Title: Virotrap interactors of UCHL1 N-terminal proteoform 2 versus full-length UCHL1 in human HEK293T cells

UCHL1 is a small deubiquitinating enzyme, a ubiquitin C-terminal hydrolase best known for its abundance in neurons. In Virotrap, a bait fused to the HIV-1 GAG protein is packed into virus-like particles that bud from transfected HEK293T cells, taking its binding partners with it, and the particles are captured from the medium through a FLAG-tagged VSV-G envelope protein, without lysing the cells. Here the full-length protein is compared with a naturally occurring, N-terminally truncated proteoform that arises from an alternative translation start.

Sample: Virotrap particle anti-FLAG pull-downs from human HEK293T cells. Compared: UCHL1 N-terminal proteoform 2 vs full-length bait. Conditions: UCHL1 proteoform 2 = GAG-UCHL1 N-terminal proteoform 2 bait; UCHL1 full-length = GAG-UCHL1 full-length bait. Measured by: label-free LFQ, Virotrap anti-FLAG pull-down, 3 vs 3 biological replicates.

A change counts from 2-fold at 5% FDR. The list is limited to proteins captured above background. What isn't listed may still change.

Of 541 proteins tested, 35 were higher and 4 lower in “UCHL1 proteoform 2” than in “UCHL1 full-length”.

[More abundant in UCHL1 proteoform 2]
symbol	description	factor	consistent replicates
RAD23B	UV excision repair protein RAD23 homolog B	8.4×	3/3
PSMA2	Proteasome subunit alpha type-2	7.8×	3/3
VCP	Transitional endoplasmic reticulum ATPase	6.8×	3/3
PSMA6	Proteasome subunit alpha type-6	6×	3/3
UBXN1	UBX domain-containing protein 1	5.9×	3/3
PSMB4	Proteasome subunit beta type-4	5.8×	3/3
PSMA5	Proteasome subunit alpha type-5	5.6×	3/3
PSMA1	Proteasome subunit alpha type-1	5.6×	3/3
PSMB7	Proteasome subunit beta type-7	5.6×	3/3
PSMA7	Proteasome subunit alpha type-7	5.3×	3/3
PSMB5	Proteasome subunit beta type-5	4.4×	3/3
PSMB3	Proteasome subunit beta type-3	3.9×	3/3
PSMA4	Proteasome subunit alpha type-4	3.4×	3/3
PSMD11	26S proteasome non-ATPase regulatory subunit 11	2.8×	3/3
PSMD13	26S proteasome non-ATPase regulatory subunit 13	2.8×	3/3
PSMB2	Proteasome subunit beta type-2	2.7×	3/3
PSMB1	Proteasome subunit beta type-1	2.7×	3/3
PSMD1	26S proteasome non-ATPase regulatory subunit 1	2.6×	3/3
PSMC1	26S proteasome regulatory subunit 4	2.6×	3/3
PSMD6	26S proteasome non-ATPase regulatory subunit 6	2.5×	3/3
PSMD2	26S proteasome non-ATPase regulatory subunit 2	2.5×	3/3
PSMD7	26S proteasome non-ATPase regulatory subunit 7	2.5×	3/3
PSMC3	26S proteasome regulatory subunit 6A	2.4×	3/3
PSMD14	26S proteasome non-ATPase regulatory subunit 14	2.4×	3/3
PSMD3	26S proteasome non-ATPase regulatory subunit 3	2.4×	3/3
PSMC6	26S proteasome regulatory subunit 10B	2.4×	3/3
PSMD8	26S proteasome non-ATPase regulatory subunit 8	2.4×	3/3
PSMC2	26S proteasome regulatory subunit 7	2.3×	3/3
PSMD12	26S proteasome non-ATPase regulatory subunit 12	2.3×	3/3
MYH10	Myosin-10	2.2×	3/3
VPS37C	Vacuolar protein sorting-associated protein 37C	2.1×	3/3
PSMC5	26S proteasome regulatory subunit 8	2×	3/3

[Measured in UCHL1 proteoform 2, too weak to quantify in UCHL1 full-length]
gene	protein name	replicates detected
RAP1A	Ras-related protein Rap-1A	3/3
RNF126	E3 ubiquitin-protein ligase RNF126	3/3
NSFL1C	NSFL1 cofactor p47	3/3

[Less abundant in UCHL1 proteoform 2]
gene	protein name	factor	consistent replicates
AURKB	Aurora kinase B	3.5×	3/3
HSPB1	Heat shock protein beta-1	2.8×	2/2
DNAJB6	DnaJ homolog subfamily B member 6	2.1×	2/2
SNRPB/SNRPN	Small nuclear ribonucleoprotein-associated proteins B and B'	2.1×	2/2

The truncated proteoform gathers many 20S core and 19S regulatory proteasome subunits, together with VCP, its cofactors UBXN1 and NSFL1C (p47), and the ubiquitin shuttle RAD23B. This set is the cell's protein quality-control machinery and often marks a bait that folds poorly, so it may reflect handling of a destabilised protein rather than a physiological partnership.